IL3RA Interleukin-3 receptor subunit alpha in Homo sapiens

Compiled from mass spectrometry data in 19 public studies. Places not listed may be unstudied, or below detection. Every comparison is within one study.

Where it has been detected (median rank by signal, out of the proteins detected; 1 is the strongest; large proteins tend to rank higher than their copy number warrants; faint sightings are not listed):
* HMy2.C1R cells	#1700 of 7700 (1 study)
* peripheral blood AML blasts	#2000 of 5500 (1 study)
* peripheral blood leukemia cells	#2000 of 5500 (1 study)
* monocyte-derived macrophages	#2700 of 5700 (2 studies, 1400 to 3900)
* TEX cells	#3200 of 6800 (1 study)
* MV4-11 cells	#3000 of 6000 (3 studies, 1300 to 3000)
* leukemic stem/progenitor cells	#3600 of 7800 (1 study)
* T cells	#3000 of 5300 (2 studies, 2800 to 3100)
* AML cells	#3400 of 6200 (2 studies, 2300 to 4400)
* MOLM-13 cells	#3400 of 5800 (1 study)
* iPSC-derived macrophages	#6200 of 9100 (1 study)

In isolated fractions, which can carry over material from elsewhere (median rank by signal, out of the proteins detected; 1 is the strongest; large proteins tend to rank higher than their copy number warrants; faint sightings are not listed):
* ARH-77 cells, cell surface	#150 of 2500 (1 study)
* TOM-1 cells, cell surface	#280 of 2300 (1 study)
* EBV B lymphoblastoid cells, cell surface	#320 of 2700 (1 study)
* KOPN-8 cells, cell surface	#460 of 2100 (1 study)

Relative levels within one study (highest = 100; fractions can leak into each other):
* TOM-1 cells cell surface 100, EBV B lymphoblastoid cells cell surface 74, KOPN-8 cells cell surface 35, SEM cells cell surface 22, down to REH cells cell surface 1
* MV4-11 cells 100, MOLM-13 cells 74, KG-1 cells 25, EOL-1 cells 20, down to THP-1 cells 7
* Kasumi-10 cells 100, TALL-104 cells 39, TMD5 cells 35, CCRF-SB cells 33, down to A3 cells 2

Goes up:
* TGS1 knockdown vs control shRNA, in human acute myeloid leukaemia cells: 1.7× (n=3)
* TNFa-mix vs untreated, in human Caco-2 cells: quantified only in TNFa-mix (n=6)
* LPS (24 h) vs unstimulated, in human iPSC-derived macrophages (KOLF2 line) differentiated in culture: 2.1× (n=3)
* 40 nM bis-HTE-dd-cGAMP for 18 h vs untreated, in human THP-1 monocytic cells: 1.6× (n=4)

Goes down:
* 100 nM crenolanib vs DMSO control, in human MOLM-14 acute myeloid leukemia cells: 1.8× (n=3)

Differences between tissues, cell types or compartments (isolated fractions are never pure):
* RS4;11 B-ALL cells vs EBV B lymphoblastoid cells, in Homo sapiens cell surface: 32× lower (n=3)